Drosophila melanogaster Pex1 – Peroxin-1 [Q9VUC7]

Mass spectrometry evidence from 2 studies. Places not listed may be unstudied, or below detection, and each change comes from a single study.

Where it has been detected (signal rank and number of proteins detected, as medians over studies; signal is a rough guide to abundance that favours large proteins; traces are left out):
- larva  no. 3000 of 5000 (1 study)
- prepupa  no. 3700 of 6900 (1 study)

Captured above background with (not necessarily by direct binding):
- anti-GFP pull-downs from ovaries of transgenic Drosophila melanogaster flies | Hrp48-GFP pull-down vs GFP alone | quantified only in Hrp48 (n=3)